**Sus scrofa CLIP2 CAP-Gly domain containing linker protein 2**

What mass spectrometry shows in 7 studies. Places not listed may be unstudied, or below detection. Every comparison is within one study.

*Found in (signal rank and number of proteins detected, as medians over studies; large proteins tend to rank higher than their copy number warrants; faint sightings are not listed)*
* cerebral cortex: no. 550 of 4600 (1 study)
* lung: no. 360 of 920 (1 study)
* caudate nucleus: no. 940 of 5100 (1 study)
* pancreatic ductal organoids: no. 2500 of 8300 (1 study)
* anterior pituitary cells: no. 3100 of 6400 (1 study)
* granulosa cells: no. 2800 of 4300 (1 study)
* endometrium: no. 3300 of 5100 (1 study)
* pituitary gland: no. 3800 of 6400 (1 study)